Title: Proteins captured with the lncRNA LINC01268 (ROCKI) by ChIRP-MS from LPS-stimulated human THP-1 macrophages

ChIRP-MS uses biotinylated antisense oligonucleotide probes to pull a specific RNA out of crosslinked cell lysate, together with the proteins bound to it. Here the target was LINC01268, also called ROCKI, a long noncoding RNA induced in macrophages by bacterial stimuli. The cells were THP-1 monocytic leukaemia cells differentiated into macrophage-like cells with PMA and stimulated with LPS for 8 hours. Captures with LINC01268 probes were compared with captures using control probes.

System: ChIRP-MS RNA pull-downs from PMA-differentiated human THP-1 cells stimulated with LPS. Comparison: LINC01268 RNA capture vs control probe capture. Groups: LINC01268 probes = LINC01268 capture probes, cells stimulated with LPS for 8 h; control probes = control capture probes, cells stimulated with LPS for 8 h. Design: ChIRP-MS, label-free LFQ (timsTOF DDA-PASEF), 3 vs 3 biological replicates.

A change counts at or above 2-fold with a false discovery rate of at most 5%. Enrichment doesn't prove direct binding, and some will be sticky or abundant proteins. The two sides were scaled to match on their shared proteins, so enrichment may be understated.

Of 220 proteins compared, 14 were enriched.

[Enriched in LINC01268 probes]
HNRNPL: 5.1x; HNRNPD: 4.7x; HNRNPA2B1: 4.1x; RBMX/RBMXL1: 3.6x; HNRNPA1: 3.5x; HNRNPA3: 3.4x; HNRNPU: 3x; HNRNPK: 2.8x; HNRNPM: 2.7x; SFPQ: 2.6x; HNRNPC: 2.6x; PLEC: 2.6x; DHX9: 2.3x; CAP1: 2x.

The proteins enriched with LINC01268 are mostly heterogeneous nuclear ribonucleoproteins and other splicing-related RNA-binding proteins, including HNRNPL, HNRNPD, HNRNPA2B1, HNRNPA1, HNRNPU, HNRNPK, SFPQ and DHX9. This fits a lncRNA that acts through nuclear RNA-processing factors. Only a few hundred proteins were quantified in these pull-downs, so weakly bound or scarce partners may be missed.